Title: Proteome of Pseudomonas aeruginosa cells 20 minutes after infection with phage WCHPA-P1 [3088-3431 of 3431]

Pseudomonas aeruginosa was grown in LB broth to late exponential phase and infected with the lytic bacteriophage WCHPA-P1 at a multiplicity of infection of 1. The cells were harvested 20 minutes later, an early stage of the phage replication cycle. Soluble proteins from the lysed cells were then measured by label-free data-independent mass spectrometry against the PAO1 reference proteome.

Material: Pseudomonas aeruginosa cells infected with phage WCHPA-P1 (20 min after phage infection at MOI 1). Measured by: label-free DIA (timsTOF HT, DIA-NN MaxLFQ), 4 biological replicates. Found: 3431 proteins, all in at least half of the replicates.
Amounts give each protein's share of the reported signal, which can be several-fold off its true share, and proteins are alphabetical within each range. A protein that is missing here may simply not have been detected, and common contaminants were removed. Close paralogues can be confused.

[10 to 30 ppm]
Protein ApaG (apaG); 1,4-alpha-glucan branching enzyme GlgB (glgB); Probable transcriptional regulator (PA0032); Carboxymuconolactone decarboxylase-like domain-containing protein (PA0269); Neutral ceramidase (PA0845); DUF2235 domain-containing protein (PA3290); Probable transcriptional regulator (PA4184); dTTP/UTP pyrophosphatase (PA4478); PelF (pelF); L-ornithine N(5)-monooxygenase (pvdA).

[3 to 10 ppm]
287.24866.peg.19; 287.24866.peg.26; 287.24866.peg.77; O6-methylguanine-DNA methyltransferase (ada); Alginate biosynthesis protein AlgA (algA); 1,6-anhydro-N-acetylmuramyl-L-alanine amidase AmpD (ampD); Transcription factor AmrZ (amrZ); Anhydro-N-acetylmuramic acid kinase (anmK); Anthranilate dioxygenase small subunit (antB); Acetylornithine deacetylase (argE); Arylsulfatase (atsA); Geranyl-CoA carboxylase, beta-subunit (atuC); FMN-dependent NAD(P)H:quinone oxidoreductase 1 (azoR1); FMN-dependent NADH:quinone oxidoreductase 3 (azoR3); Choline sulfatase (betC); Aspartate/glutamate leucyltransferase (bpt); Transcriptional regulator BrlR (brlR); Response regulator protein CarR (carR); Cobalt-precorrin-5B C(1)-methyltransferase (cbiD); cAMP-binding protein A (cbpA); HTH-type transcriptional regulator CdhR (cdhR); Protein-glutamate methylesterase/protein-glutamine glutaminase 2 (cheB2); chitinase (chiC).
Citrate transporter (citA); Metal-pseudopaline receptor CntO (cntO); NAD-dependent protein deacylase 1 (cobB1); Precorrin-4 C(11)-methyltransferase (cobM); Sulfate transporter CysZ (cysZ); D-amino acid dehydrogenase 2 (dadA2); C4-dicarboxylate TRAP transporter small permease protein DctQ (dctQ); DgcB, Dimethylglycine catabolism (dgcB); 3-oxoadipate CoA-transferase (dhcA); DNA polymerase IV (dinB); Effector EagT6 (eagT6); Ethanolamine ammonia-lyase small subunit (eutC); Quinoprotein ethanol dehydrogenase (exaA); Type 3 secretion system pilotin (exsB); Beta-ketoacyl-[acyl-carrier-protein] synthase III (fabH); Sensor protein kinase FleS (fleS); Basal-body rod modification protein FlgD (flgD); Peptidoglycan hydrolase FlgJ (flgJ); Negative regulator of flagellin synthesis (flgM); Second ferric pyoverdine receptor FpvB (fpvB); Fumarate hydratase class II 2 (fumC2); Glycine betaine monooxygenase reductase subunit (gbcB); Glutathione hydrolase proenzyme (ggt).
Glycolate oxidase subunit GlcD (glcD); Glycolate oxidase subunit GlcE (glcE); Glycolate oxidase iron-sulfur subunit (glcF); Alpha-1,4 glucan phosphorylase (glgP); D-glycero-beta-D-manno-heptose-1,7-bisphosphate 7-phosphatase (gmhB); Gluconate permease (gnuT); Homoprotocatechuate 2,3-dioxygenase (hpcB); Glycerate dehydrogenase (hprA); N-formylglutamate deformylase (hutG); Histidine ammonia-lyase (hutH); Proteinase inhibitor (inh); 2-C-methyl-D-erythritol 4-phosphate cytidylyltransferase (ispD); Two-component response regulator KdpE (kdpE); Aminopeptidase (lap); 3-isopropylmalate dehydratase small subunit (leuD); Malonate decarboxylase gamma subunit (mdcE); Benzoylformate decarboxylase (mdlC); Positive regulator for alginate biosynthesis MucC (mucC); Glutamate racemase (murI); N-acetylmuramate alpha-1-phosphate uridylyltransferase (murU); Cytochrome c55X (nirC); Probable ABC transporter permease protein NosY (nosY); Pyroglutatmate porin OpdO (opdO).
Multidrug efflux outer membrane protein OprN (oprN); Uncharacterized protein (PA0043); HTH hxlR-type domain-containing protein (PA0116); Guanine deaminase (PA0134); 8-oxoguanine deaminase (PA0142); TauD/TfdA-like domain-containing protein (PA0193); Probable dihydrodipicolinate synthetase (PA0223); Probable transcriptional regulator (PA0253); Probable transcriptional regulator (PA0272); Diguanylate cyclase (PA0290); Probable binding protein component of ABC transporter (PA0323); diguanylate cyclase (PA0338); Phosphoesterase (PA0351); AB hydrolase-1 domain-containing protein (PA0368); Dynamin N-terminal domain-containing protein (PA0391); Probable oxidoreductase (PA0440); N-carbamoyl-beta-alanine amidohydrolase (PA0444); Probable transcriptional regulator (PA0448); DUF2780 domain-containing protein (PA0460); Probable transcriptional regulator (PA0535); DUF4375 domain-containing protein (PA0571); 2-amino-4-hydroxy-6-hydroxymethyldihydropteridine pyrophosphokinase (PA0583); Phage tail assembly protein (PA0624).
Phage late control D family protein (PA0628); Probable peptidyl-prolyl cis-trans isomerase, PpiC-type (PA0699); Tripartite tricarboxylate transporter substrate binding protein (PA0754); peptidoglycan glycosyltransferase (PA0788); Probable transcriptional regulator (PA0791); Probable oxidoreductase (PA0804); Metallo-beta-lactamase domain-containing protein (PA0832); Probable oxidoreductase (PA0863); HPt domain-containing protein (PA0991); Probable acyl-CoA dehydrogenase (PA1020); NADH:quinone reductase (PA1024); Glycerate kinase (PA1052); N-acetyltransferase domain-containing protein (PA1062); Probable transcriptional regulator (PA1067); Glucose/Sorbosone dehydrogenase domain-containing protein (PA1112); Probable transcriptional regulator (PA1136); Probable transcriptional regulator (PA1138); Probable transcriptional regulator (PA1145); Probable acyl-CoA dehydrogenase (PA1187); Peroxiredoxin (PA1203); Probable transcriptional regulator (PA1229); Amino acid ABC transporter periplasmic binding protein (PA1260); Probable major facilitator superfamily (MFS) transporter (PA1282).
Probable transcriptional regulator (PA1312); Serine protease (PA1327); Probable transcriptional regulator (PA1359); Uncharacterized protein (PA1378); Lipoprotein (PA1395); Probable two-component response regulator (PA1397); Probable transcriptional regulator (PA1399); O-methyltransferase (PA1402); DNA 3'-5' helicase II (PA1405); Probable transporter (PA1419); SnoaL-like domain-containing protein (PA1420); HTH deoR-type domain-containing protein (PA1467); Laccase domain-containing protein (PA1469); 2-oxo-4-hydroxy-4-carboxy-5-ureidoimidazoline decarboxylase (PA1516); ATP-NAD kinase (PA1572); DUF1287 domain-containing protein (PA1573); Thioesterase domain-containing protein (PA1594); Probable oxidoreductase (PA1602); Probable transcriptional regulator (PA1603); ABC transporter substrate-binding protein (PA1612); Probable AMP-binding enzyme (PA1617); Pyruvate dehydrogenase complex repressor (PA1627); Probable enoyl-CoA hydratase/isomerase (PA1629).
Probable chemotaxis transducer (PA1646); Type VI secretion system baseplate subunit TssG (PA1661); FHA domain-containing protein (PA1665); Probable MFS metabolite transporter (PA1682); N-acetyltransferase domain-containing protein (PA1749); Probable transcriptional regulator (PA1826); YbaK/aminoacyl-tRNA synthetase-associated domain-containing protein (PA1841); Alpha/beta hydrolase (PA1888); Lipoprotein (PA1965); Uncharacterized MFS-type transporter PA1993 (PA1993); Short-chain fatty acid transporter (PA2002); Probable transcriptional regulator (PA2096); Carboxyltransferase domain-containing protein (PA2110); Probable transcriptional regulator (PA2123); Probable transcriptional regulator (PA2196); Mandelate racemase/muconate lactonizing enzyme C-terminal domain-containing protein (PA2215); Probable aldehyde dehydrogenase (PA2217); AP endonuclease (PA2260); Probable transcriptional regulator (PA2270); Probable alcohol dehydrogenase (Zn-dependent) (PA2275); Nitrate ABC transporter substrate-binding protein (PA2296); Probable oxidoreductase (PA2317); Gluconokinase (PA2321).
ABC transporter substrate-binding protein (PA2328); Probable ATP-binding component of ABC transporter (PA2329); Type VI secretion system component TssM1 N-terminal domain-containing protein (PA2361); Probable ClpA/B-type protease (PA2371); Metal ABC transporter substrate-binding protein (PA2410); Probable transcriptional regulator (PA2417); DUF4946 domain-containing protein (PA2434); Probable cation-transporting P-type ATPase (PA2435); Esterase (PA2451); Probable two-component response regulator (PA2479); Probable transcriptional regulator (PA2488); SMI1/KNR4 family protein (PA2503); Probable transcriptional regulator (PA2534); Probable sulfate transporter (PA2563); Probable transcriptional regulator (PA2588); 3-mercaptopropionate dioxygenase (PA2602); Probable hydrolase (PA2698); Probable molybdopterin oxidoreductase (PA2714); Probable hydrolase (PA2745); TNase-like domain-containing protein (PA2750); diguanylate cyclase (PA2771); Probable glutathione S-transferase (PA2813); Probable glutathione S-transferase (PA2821).
Winged helix-turn-helix domain-containing protein (PA2844); diguanylate cyclase (PA2870); DUF58 domain-containing protein (PA2874); Probable transcriptional regulator (PA2879); Probable transcriptional regulator (PA2899); Fe/B12 periplasmic-binding domain-containing protein (PA2913); Probable short-chain dehydrogenase (PA2918); Probable hydrolase (PA2974); PilZ domain-containing protein (PA2989); Pyridoxamine 5'-phosphate oxidase putative domain-containing protein (PA3036); Probable two-component response regulator (PA3077); Uncharacterized protein (PA3125); 2-dehydro-3-deoxy-phosphogluconate aldolase (PA3131); diguanylate cyclase (PA3177); Probable nuclease (PA3232); Probable glycine betaine-binding protein (PA3236); VacJ family lipoprotein (PA3239); Probable ATP-binding component of ABC transporter (PA3254); Probable transcriptional regulator (PA3269); FUSC family protein (PA3305); Probable two-component response regulator (PA3346); Probable ATP-binding component of ABC transporter (PA3375); Probable pyruvate dehydrogenase E1 component, beta chain (PA3416).
Uncharacterized protein PA3435 (PA3435); Probable serine protease (PA3535); Probable acyl-CoA dehydrogenase (PA3593); Probable permease of ABC transporter (PA3671); Macro domain-containing protein PA3693 (PA3693); Probable aminotransferase (PA3759); Probable AMP-binding enzyme (PA3860); DUF4123 domain-containing protein (PA3905); Methionine ABC transporter substrate-binding protein (PA3931); NYN domain-containing protein (PA3951); Isochorismatase-like domain-containing protein (PA3953); Luciferase-like domain-containing protein (PA3954); Probable transcriptional regulator (PA3973); Lon N-terminal domain-containing protein (PA4012); Zinc-dependent peptidase (PA4030); Mandelate racemase/muconate lactonizing enzyme C-terminal domain-containing protein (PA4041); Probable transcriptional regulator (PA4077); Probable nonribosomal peptide synthetase (PA4078); Probable dehydrogenase (PA4100); Probable transcriptional regulator (PA4185); FAD dependent oxidoreductase domain-containing protein (PA4186); Aminoacetaldehyde dehydrogenase (PA4189); Probable binding protein component of ABC transporter (PA4195).
Probable transporter (PA4218); Probable transcriptional regulator (PA4288); Glycosyltransferase subfamily 4-like N-terminal domain-containing protein (PA4311); DUF4124 domain-containing protein (PA4325); Lipid/polyisoprenoid-binding YceI-like domain-containing protein (PA4345); ACP phosphodiesterase (PA4353); Probable binding protein component of ABC transporter (PA4502); Sel1 repeat family protein (PA4516); Nucleotidyltransferase (PA4584); Probable outer membrane protein (PA4592); Probable permease of ABC transporter (PA4593); Probable pili assembly chaperone (PA4651); DUF411 domain-containing protein (PA4714); PhzF family phenazine biosynthesis protein (PA4716); non-specific serine/threonine protein kinase (PA4780); Glycine cleavage system protein H (PA4796); Toxin (PA4799); Glycosyl transferase family 39/83 domain-containing protein (PA4818); Uncharacterized Nudix hydrolase PA4841 (PA4841); Probable ATP-binding component of ABC transporter (PA4862); Uncharacterized protein (PA4869); tRNA threonylcarbamoyladenosine biosynthesis protein TsaE (PA4948); Esterase (PA4968).
Probable acyl-CoA dehydrogenase (PA4979); Probable major facilitator superfamily (MFS) transporter (PA5030); Gamma-butyrobetaine hydroxylase-like N-terminal domain-containing protein (PA5055); Polyhydroxyalkanoic acid system protein (PA5062); Probable histidine/phenylalanine ammonia-lyase (PA5093); Phosphate transporter (PA5207); Probable transcriptional regulator (PA5218); UPF0178 protein PA5247 (PA5247); Alanine racemase N-terminal domain-containing protein (PA5326); Thioesterase domain-containing protein (PA5329); Peptidase M23 (PA5363); Probable major facilitator superfamily (MFS) transporter (PA5370); Probable electron transfer flavoprotein alpha subunit (PA5400); Probable transcriptional regulator (PA5431); Probable acetyltransferase (PA5432); Acyltransferase 3 domain-containing protein (PA5458); Probable peptide chain release factor (PA5470); N-formylglutamate amidohydrolase (PA5509); Probable glutamine synthetase (PA5522); Pimeloyl-CoA synthetase (pauA); Probable peptidoglycan D,D-transpeptidase PbpC (pbpC); Beta-ketoadipate enol-lactone hydrolase (pcaD); Beta-ketoadipyl-CoA thiolase (pcaF).
Regulatory protein PchR (pchR); Sensor protein PfeS (pfeS); Protease PfpI (pfpI); Poly(3-hydroxyalkanoic acid) synthase 2 (phaC2); Phenazine biosynthesis protein PhzD1 (phzD1/phzD2); Probable pyridoxamine 5'-phosphate oxidase (phzG1); Type 4 fimbrial biogenesis protein PilV (pilV); Type 4 fimbrial biogenesis protein PilZ (pilZ); Ferric enterobactin receptor PirA (pirA); L-methionine sulfoximine/L-methionine sulfone acetyltransferase (pitA); p-hydroxybenzoate hydroxylase (pobA); Release factor glutamine methyltransferase (prmC); Proline utilization regulator (pruR); Acyl-homoserine lactone acylase PvdQ (pvdQ); Pyoverdine export ATP-binding/permease protein PvdT (pvdT); Pyruvate kinase (pykF); Ribose transport protein RbsA (rbsA); Ribosome maturation factor RimP (rimP); Ion-translocating oxidoreductase complex subunit B (rnfB); Cyclic di-GMP phosphodiesterase RocR (rocR); RNA polymerase sigma factor RpoH (rpoH); Nuclease SbcCD subunit D (sbcD); L-serine dehydratase (sdaB).
Serine/threonine phosphoprotein phosphatase Stp1 (stp1); Type VI secretion system accessory component TagJ (tagJ); tRNA (cytidine(34)-2'-O)-methyltransferase (trmL); HTH-type transcriptional regulator TrpI (trpI); Immune protein Tsi6 (tsi6); Type VI secretion system component TssA1 (tssA1); Glycosyltransferase WbpY (wbpY); CheW-like domain-containing protein (wspD); Type II secretion system protein I (xcpV); Exodeoxyribonuclease 7 small subunit (xseB).

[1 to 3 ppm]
287.24866.peg.46; Glycerol metabolism activator (agmR); Muconate cycloisomerase I (catB); Sulfur carrier protein FdhD (fdhD); Phosphoribosyl-ATP pyrophosphatase (hisE); Cytochrome c domain-containing protein (PA0007); 2-hydroxychromene-2-carboxylate isomerase (PA0118); NAD(P)-binding domain-containing protein (PA0741); FAD-containing monooxygenase EthA (PA1208); Probable major facilitator superfamily (MFS) transporter (PA1316); Transglutaminase-like domain-containing protein (PA1732); Uncharacterized protein (PA1895); Probable glutamine synthetase (PA2040); Probable two-component response regulator (PA3045).
Bleomycin resistance protein (PA3127); Extensin-like C-terminal domain-containing protein (PA3681); FAD-binding PCMH-type domain-containing protein (PA4140); Flippase-like domain-containing protein (PA4313); Probable permease of ABC transporter (PA4707); Methyltransferase domain-containing protein (PA4803); N-acetyltransferase domain-containing protein (PA4863); Transmembrane protein (PA5404); Esterase TesA (tesA); Type VI secretion system spike protein VgrG1b (vgrG1b).

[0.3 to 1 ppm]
Pyoverdin chromophore biosynthetic protein PvcC (pvcC).